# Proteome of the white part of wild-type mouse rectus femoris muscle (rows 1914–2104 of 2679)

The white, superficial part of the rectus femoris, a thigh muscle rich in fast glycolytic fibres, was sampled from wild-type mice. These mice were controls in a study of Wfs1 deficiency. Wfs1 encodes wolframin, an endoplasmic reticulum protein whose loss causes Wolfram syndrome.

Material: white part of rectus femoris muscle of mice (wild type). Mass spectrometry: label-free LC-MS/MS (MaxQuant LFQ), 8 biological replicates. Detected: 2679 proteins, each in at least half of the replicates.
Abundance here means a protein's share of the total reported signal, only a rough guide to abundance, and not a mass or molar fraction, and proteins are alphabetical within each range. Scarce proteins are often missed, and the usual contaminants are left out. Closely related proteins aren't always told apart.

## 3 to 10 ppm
{"Gene": "Abhd16a", "Description": "Phosphatidylserine lipase ABHD16A"}
{"Gene": "Ablim2", "Description": "Actin-binding LIM protein 2"}
{"Gene": "Ahcyl1/Ahcyl2", "Description": "S-adenosylhomocysteine hydrolase-like protein 1"}
{"Gene": "Ank2", "Description": "Ankyrin-2"}
{"Gene": "Apoc3", "Description": "Apolipoprotein C-III"}
{"Gene": "Apoh", "Description": "Beta-2-glycoprotein 1"}
{"Gene": "Arpc5l", "Description": "Actin-related protein 2/3 complex subunit 5-like protein"}
{"Gene": "Atg4a", "Description": "Cysteine protease ATG4A"}
{"Gene": "Atp2b1", "Description": "Plasma membrane calcium-transporting ATPase 1"}
{"Gene": "Atp6v1d", "Description": "V-type proton ATPase subunit D"}
{"Gene": "Atp6v1f", "Description": "V-type proton ATPase subunit F"}
{"Gene": "C7", "Description": "Complement component C7"}
{"Gene": "Cbr4", "Description": "3-oxoacyl-[acyl-carrier-protein] reductase"}
{"Gene": "Dguok", "Description": "Deoxyguanosine kinase, mitochondrial"}
{"Gene": "Dlg1", "Description": "Disks large homolog 1"}
{"Gene": "Dnajc5", "Description": "DnaJ homolog subfamily C member 5"}
{"Gene": "Dynlt1", "Description": "Dynein light chain Tctex-type 1"}
{"Gene": "Eif2a", "Description": "Eukaryotic translation initiation factor 2A"}
{"Gene": "Emc1", "Description": "ER membrane protein complex subunit 1"}
{"Gene": "Epb41l2", "Description": "Band 4.1-like protein 2"}
{"Gene": "Epm2aip1", "Description": "EPM2A-interacting protein 1"}
{"Gene": "Eps15", "Description": "Epidermal growth factor receptor substrate 15"}
{"Gene": "FAM120A", "Description": "Constitutive coactivator of PPAR-gamma-like protein 1"}
{"Gene": "Fcgbpl1", "Description": "Mucin-2"}
{"Gene": "Gm5519", "Description": ""}
{"Gene": "Hsd11b1", "Description": "11-beta-hydroxysteroid dehydrogenase 1"}
{"Gene": "Hsdl1", "Description": "Inactive hydroxysteroid dehydrogenase-like protein 1"}
{"Gene": "Hspa4l", "Description": "Heat shock 70 kDa protein 4L"}
{"Gene": "Ighv14-4", "Description": "Immunoglobulin heavy variable 14-4"}
{"Gene": "Lclat1", "Description": "Lysocardiolipin acyltransferase 1"}
{"Gene": "Lrrc59", "Description": "Leucine-rich repeat-containing protein 59"}
{"Gene": "Mcam", "Description": "Cell surface glycoprotein MUC18"}
{"Gene": "Mlycd", "Description": "Malonyl-CoA decarboxylase, mitochondrial"}
{"Gene": "Mob4", "Description": "MOB-like protein phocein"}
{"Gene": "Mrpl10", "Description": "Large ribosomal subunit protein uL10m"}
{"Gene": "Mrpl4", "Description": "Large ribosomal subunit protein uL4m"}
{"Gene": "Mrpl9", "Description": "Large ribosomal subunit protein bL9m"}
{"Gene": "Ngly1", "Description": "Peptide-N(4)-(N-acetyl-beta-glucosaminyl)asparagine amidase"}
{"Gene": "P01801", "Description": "Ig heavy chain V-III region J606"}
{"Gene": "P01843", "Description": "Ig lambda-1 chain C region"}
{"Gene": "Palld", "Description": "Palladin"}
{"Gene": "Pdcd10", "Description": "Programmed cell death protein 10"}
{"Gene": "Pgrmc2", "Description": "Membrane-associated progesterone receptor component 2"}
{"Gene": "Prkcq", "Description": "Protein kinase C theta type"}
{"Gene": "Psme4", "Description": "Proteasome activator complex subunit 4"}
{"Gene": "Ptrh2", "Description": "Peptidyl-tRNA hydrolase 2, mitochondrial"}
{"Gene": "Rpl23a", "Description": "Large ribosomal subunit protein uL23"}
{"Gene": "Rpl24", "Description": "Large ribosomal subunit protein eL24"}
{"Gene": "Rpl27", "Description": "Large ribosomal subunit protein eL27"}
{"Gene": "Rpl8", "Description": "Large ribosomal subunit protein uL2"}
{"Gene": "Sarnp", "Description": "SAP domain-containing ribonucleoprotein"}
{"Gene": "Scn4a", "Description": "Sodium channel protein type 4 subunit alpha"}
{"Gene": "Slc25a42", "Description": "Mitochondrial coenzyme A transporter SLC25A42"}
{"Gene": "Stx4", "Description": "Syntaxin-4"}
{"Gene": "Tfam", "Description": "Transcription factor A, mitochondrial"}
{"Gene": "Tpd52l1", "Description": "Tumor protein D53"}
{"Gene": "Vcan", "Description": "Versican core protein"}
{"Gene": "Vps37c", "Description": "Vacuolar protein sorting-associated protein 37C"}

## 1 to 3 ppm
{"Gene name": "Aacs", "Description": "Acetoacetyl-CoA synthetase"}
{"Gene name": "Abcc9", "Description": "ATP-binding cassette sub-family C member 9"}
{"Gene name": "Abcf2", "Description": "ATP-binding cassette sub-family F member 2"}
{"Gene name": "Acss2", "Description": "Acetyl-coenzyme A synthetase, cytoplasmic"}
{"Gene name": "Ano10", "Description": "Anoctamin-10"}
{"Gene name": "Ap1m1", "Description": "AP-1 complex subunit mu-1"}
{"Gene name": "Ap2s1", "Description": "AP-2 complex subunit sigma"}
{"Gene name": "Arfgap2", "Description": "ADP-ribosylation factor GTPase-activating protein 2"}
{"Gene name": "Atg7", "Description": "Ubiquitin-like modifier-activating enzyme ATG7"}
{"Gene name": "Atp6v1g1", "Description": "V-type proton ATPase subunit G 1"}
{"Gene name": "Bcs1l", "Description": "Mitochondrial chaperone BCS1"}
{"Gene name": "Cap1", "Description": "Adenylyl cyclase-associated protein 1"}
{"Gene name": "Card14", "Description": "Caspase recruitment domain-containing protein 14"}
{"Gene name": "Cd151", "Description": "CD151 antigen"}
{"Gene name": "Cfi", "Description": "Complement factor I"}
{"Gene name": "Clns1a", "Description": "Methylosome subunit pICln"}
{"Gene name": "Cnn3", "Description": "Calponin-3"}
{"Gene name": "Cobl", "Description": "Protein cordon-bleu"}
{"Gene name": "Col4a1", "Description": "Collagen alpha-1(IV) chain"}
{"Gene name": "Col6a6", "Description": "Collagen alpha-6(VI) chain"}
{"Gene name": "Coq3", "Description": "Ubiquinone biosynthesis O-methyltransferase, mitochondrial"}
{"Gene name": "Coq4", "Description": "Ubiquinone biosynthesis protein COQ4 homolog, mitochondrial"}
{"Gene name": "Cox7a2l", "Description": "Cytochrome c oxidase subunit 7A2-like, mitochondrial"}
{"Gene name": "Cpe", "Description": "Carboxypeptidase E"}
{"Gene name": "Cryl1", "Description": "Lambda-crystallin homolog"}
{"Gene name": "Ctsc", "Description": "Dipeptidyl peptidase 1"}
{"Gene name": "Cttn", "Description": "Src substrate cortactin"}
{"Gene name": "Dbnl", "Description": "Drebrin-like protein"}
{"Gene name": "Dcaf8", "Description": "DDB1- and CUL4-associated factor 8"}
{"Gene name": "Dctpp1", "Description": "dCTP pyrophosphatase 1"}
{"Gene name": "Dcun1d1", "Description": "DCN1-like protein 1"}
{"Gene name": "Ddx6", "Description": "Probable ATP-dependent RNA helicase DDX6"}
{"Gene name": "Dmac2l", "Description": "ATP synthase subunit s, mitochondrial"}
{"Gene name": "Dnajc7", "Description": "DnaJ homolog subfamily C member 7"}
{"Gene name": "Dynll1", "Description": "Dynein light chain 1, cytoplasmic"}
{"Gene name": "Echdc2", "Description": "Enoyl-CoA hydratase domain-containing protein 2, mitochondrial"}
{"Gene name": "Eef1akmt1", "Description": "EEF1A lysine methyltransferase 1"}
{"Gene name": "Eif1/Eif1b", "Description": "Eukaryotic translation initiation factor 1"}
{"Gene name": "Eif2b1", "Description": "Translation initiation factor eIF2B subunit alpha"}
{"Gene name": "Eif4ebp1", "Description": "Eukaryotic translation initiation factor 4E-binding protein 1"}
{"Gene name": "Eif5b", "Description": "Eukaryotic translation initiation factor 5B"}
{"Gene name": "Etfrf1", "Description": "Electron transfer flavoprotein regulatory factor 1"}
{"Gene name": "Fdxr", "Description": "NADPH:adrenodoxin oxidoreductase, mitochondrial"}
{"Gene name": "Flot1", "Description": "Flotillin-1"}
{"Gene name": "Flot2", "Description": "Flotillin-2"}
{"Gene name": "Fmo2", "Description": "Dimethylaniline monooxygenase [N-oxide-forming] 2"}
{"Gene name": "Fn3krp", "Description": "Ketosamine-3-kinase"}
{"Gene name": "Gatb", "Description": "Glutamyl-tRNA(Gln) amidotransferase subunit B, mitochondrial"}
{"Gene name": "Gbp2", "Description": "Guanylate-binding protein 2"}
{"Gene name": "Gns", "Description": "N-acetylglucosamine-6-sulfatase"}
{"Gene name": "Gorasp2", "Description": "Golgi reassembly-stacking protein 2"}
{"Gene name": "Grcc10", "Description": "Protein C10"}
{"Gene name": "H1-4", "Description": "Histone H1.4"}
{"Gene name": "Hdac2", "Description": "Histone deacetylase 2"}
{"Gene name": "Hdhd3", "Description": "Haloacid dehalogenase-like hydrolase domain-containing protein 3"}
{"Gene name": "Hgs", "Description": "Hepatocyte growth factor-regulated tyrosine kinase substrate"}
{"Gene name": "Hnrnpul1", "Description": "Heterogeneous nuclear ribonucleoprotein U-like protein 1"}
{"Gene name": "Ighv7-2", "Description": "Ig heavy chain V region MOPC 47A"}
{"Gene name": "Iglc2/Iglc3", "Description": "Ig lambda-2 chain C region"}
{"Gene name": "Ilf2", "Description": "Interleukin enhancer-binding factor 2"}
{"Gene name": "Inpp4b", "Description": "Type II inositol 3,4-bisphosphate 4-phosphatase"}
{"Gene name": "Jagn1", "Description": "Protein jagunal homolog 1"}
{"Gene name": "Klc1", "Description": "Kinesin light chain 1"}
{"Gene name": "Lama4", "Description": "Laminin subunit alpha-4"}
{"Gene name": "Lsm8", "Description": "U6 snRNA-associated Sm-like protein LSm8"}
{"Gene name": "Mfap2", "Description": "Microfibrillar-associated protein 2"}
{"Gene name": "Mrpl13", "Description": "Large ribosomal subunit protein uL13m"}
{"Gene name": "Mrpl22", "Description": "Large ribosomal subunit protein uL22m"}
{"Gene name": "Mrpl24", "Description": "Large ribosomal subunit protein uL24m"}
{"Gene name": "Mrps22", "Description": "Small ribosomal subunit protein mS22"}
{"Gene name": "Mrps30", "Description": "Large ribosomal subunit protein mL65"}
{"Gene name": "Mrps5", "Description": "Small ribosomal subunit protein uS5m"}
{"Gene name": "Mrps9", "Description": "Small ribosomal subunit protein uS9m"}
{"Gene name": "Ncln", "Description": "BOS complex subunit NCLN"}
{"Gene name": "Ndufaf4", "Description": "NADH dehydrogenase [ubiquinone] 1 alpha subcomplex assembly factor 4"}
{"Gene name": "Nes", "Description": "Nestin"}
{"Gene name": "Niban1", "Description": "Protein Niban 1"}
{"Gene name": "Nono", "Description": "Non-POU domain-containing octamer-binding protein"}
{"Gene name": "Ogfr", "Description": "Opioid growth factor receptor"}
{"Gene name": "P01806", "Description": "Ig heavy chain V region 441"}
{"Gene name": "Pacsin2", "Description": "Protein kinase C and casein kinase substrate in neurons protein 2"}
{"Gene name": "Paox", "Description": "Peroxisomal N(1)-acetyl-spermine/spermidine oxidase"}
{"Gene name": "Pck1", "Description": "Phosphoenolpyruvate carboxykinase, cytosolic [GTP]"}
{"Gene name": "Pde6d", "Description": "Retinal rod rhodopsin-sensitive cGMP 3',5'-cyclic phosphodiesterase subunit delta"}
{"Gene name": "Pdxp", "Description": "Chronophin"}
{"Gene name": "Pgam5", "Description": "Serine/threonine-protein phosphatase PGAM5, mitochondrial"}
{"Gene name": "Pgm2", "Description": "Phosphopentomutase"}
{"Gene name": "Pin4", "Description": "Peptidyl-prolyl cis-trans isomerase NIMA-interacting 4"}
{"Gene name": "Plcd1", "Description": "1-phosphatidylinositol 4,5-bisphosphate phosphodiesterase delta-1"}
{"Gene name": "Plxdc2", "Description": "Plexin domain-containing protein 2"}
{"Gene name": "Ppcs", "Description": "Phosphopantothenate--cysteine ligase"}
{"Gene name": "Ppp2r5e", "Description": "Serine/threonine-protein phosphatase 2A 56 kDa regulatory subunit epsilon isoform"}
{"Gene name": "Ppp6r3", "Description": "Serine/threonine-protein phosphatase 6 regulatory subunit 3"}
{"Gene name": "Prkar2b", "Description": "cAMP-dependent protein kinase type II-beta regulatory subunit"}
{"Gene name": "Ptp4a2", "Description": "Protein tyrosine phosphatase type IVA 2"}
{"Gene name": "Rab4a", "Description": "Ras-related protein Rab-4A"}
{"Gene name": "Rbfox2/Rbfox1", "Description": "RNA binding protein fox-1 homolog 2"}
{"Gene name": "Rbp1", "Description": "Retinol-binding protein 1"}
{"Gene name": "Rpl13", "Description": "Large ribosomal subunit protein eL13"}
{"Gene name": "Rpl17", "Description": "Large ribosomal subunit protein uL22"}
{"Gene name": "Rpl23", "Description": "Large ribosomal subunit protein uL14"}
{"Gene name": "Rpl27a", "Description": "Large ribosomal subunit protein uL15"}
{"Gene name": "Rpl35", "Description": "Large ribosomal subunit protein uL29"}
{"Gene name": "Rpl37a", "Description": "Large ribosomal subunit protein eL43"}
{"Gene name": "Rpl7a", "Description": "Large ribosomal subunit protein eL8"}
{"Gene name": "Rps27a", "Description": "Ubiquitin-ribosomal protein eS31 fusion protein"}
{"Gene name": "Rragd", "Description": "Ras-related GTP-binding protein D"}
{"Gene name": "Rrm2b", "Description": "Ribonucleoside-diphosphate reductase subunit M2 B"}
{"Gene name": "Sco1", "Description": "Protein SCO1 homolog, mitochondrial"}
{"Gene name": "Scpep1", "Description": "Retinoid-inducible serine carboxypeptidase"}
{"Gene name": "Scyl2", "Description": "SCY1-like protein 2"}
{"Gene name": "Selenot", "Description": "Thioredoxin reductase-like selenoprotein T"}
{"Gene name": "Selenow", "Description": "Selenoprotein W"}
{"Gene name": "Sfpq", "Description": "Splicing factor, proline- and glutamine-rich"}
{"Gene name": "Sh3glb2", "Description": "Endophilin-B2"}
{"Gene name": "Smim13", "Description": "Small integral membrane protein 13"}
{"Gene name": "Smyd2", "Description": "N-lysine methyltransferase SMYD2"}
{"Gene name": "Snx27", "Description": "Sorting nexin-27"}
{"Gene name": "Sp100/Csprs", "Description": "Nuclear autoantigen Sp-100"}
{"Gene name": "Sparc", "Description": "SPARC"}
{"Gene name": "Stat3", "Description": "Signal transducer and activator of transcription 3"}
{"Gene name": "Sumo3", "Description": "Small ubiquitin-related modifier 3"}
{"Gene name": "Tbrg4", "Description": "FAST kinase domain-containing protein 4"}
{"Gene name": "Tmco1", "Description": "Calcium load-activated calcium channel"}
{"Gene name": "Tmx2", "Description": "Thioredoxin-related transmembrane protein 2"}
{"Gene name": "Uba2", "Description": "SUMO-activating enzyme subunit 2"}
{"Gene name": "Ube2g2", "Description": "Ubiquitin-conjugating enzyme E2 G2"}
{"Gene name": "Ubr1", "Description": "E3 ubiquitin-protein ligase UBR1"}
{"Gene name": "Ubxn4", "Description": "UBX domain-containing protein 4"}
{"Gene name": "Upf1", "Description": "Regulator of nonsense transcripts 1"}
{"Gene name": "Vti1b", "Description": "Vesicle transport through interaction with t-SNAREs homolog 1B"}
{"Gene name": "Wdfy1", "Description": "WD repeat and FYVE domain-containing protein 1"}
{"Gene name": "Zmpste24", "Description": "CAAX prenyl protease 1 homolog"}